== Amuc_1488 YicC family protein, Akkermansia muciniphila [B2UL37] ==

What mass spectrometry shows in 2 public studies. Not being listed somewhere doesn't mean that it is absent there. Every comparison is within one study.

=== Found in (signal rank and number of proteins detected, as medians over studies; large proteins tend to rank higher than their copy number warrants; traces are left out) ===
* feces (Mus musculus with Bacteroides caecimuris with Akkermansia muciniphila)  no. 2600 of 3900 (1 study)

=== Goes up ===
* feces of gnotobiotic mice colonized with Bacteroides caecimuris | added Akkermansia muciniphila vs Bacteroides caecimuris alone, in control mice | quantified only in wild type, +Akkermansia (n=6)

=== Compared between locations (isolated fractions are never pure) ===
* secreted fractions of Akkermansia muciniphila culture medium | extracellular vesicles vs EV-free supernatant | 12x lower (n=3)